== TLN1, Talin 1 in Oryctolagus cuniculus ==

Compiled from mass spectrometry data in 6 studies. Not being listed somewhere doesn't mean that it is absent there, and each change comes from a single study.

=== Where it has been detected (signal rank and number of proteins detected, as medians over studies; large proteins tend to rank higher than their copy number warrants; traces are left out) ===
• heart left ventricle; #62 of 4300 (1 study)
• liver; #140 of 800 (2 studies, 130 to 160)
• liver (Oryctolagus cuniculus with Rabbit haemorrhagic disease virus); #310 of 1200 (1 study)

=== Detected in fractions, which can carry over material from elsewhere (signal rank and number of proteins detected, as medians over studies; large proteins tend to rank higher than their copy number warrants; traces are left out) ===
• brain, extracellular vesicles; #280 of 1600 (1 study)

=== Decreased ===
• serum of New Zealand rabbits depleted of albumin and IgG; 6 weeks after Schistosoma japonicum infection vs before infection: 4.6x (n=3, technical repeats)